== PA0444, N-carbamoyl-beta-alanine amidohydrolase in Pseudomonas aeruginosa [Q9I673] ==

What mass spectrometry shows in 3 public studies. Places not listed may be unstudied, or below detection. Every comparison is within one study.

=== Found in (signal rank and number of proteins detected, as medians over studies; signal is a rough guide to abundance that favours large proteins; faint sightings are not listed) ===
* cultured cells — no. 1500 of 3400 (2 studies, 1200 to 1900)

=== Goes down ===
* oxaborole-resistant mutant 5 vs wild type [Pseudomonas aeruginosa cultured in LB medium to early stationary phase]: 1.6× (n=4)
* oxaborole-resistant mutant 7 vs wild type [Pseudomonas aeruginosa cultured in LB medium to early stationary phase]: 1.6× (n=4)
* oxaborole-resistant mutant 10 vs wild type [Pseudomonas aeruginosa cultured in LB medium to early stationary phase]: 3× (n=4)
* oxaborole-resistant mutant 11 vs wild type [Pseudomonas aeruginosa cultured in LB medium to early stationary phase]: 3.8× (n=4)
* 10 µM D3 vs DMSO [Pseudomonas aeruginosa PAO1 cells]: 2.4× (n=4)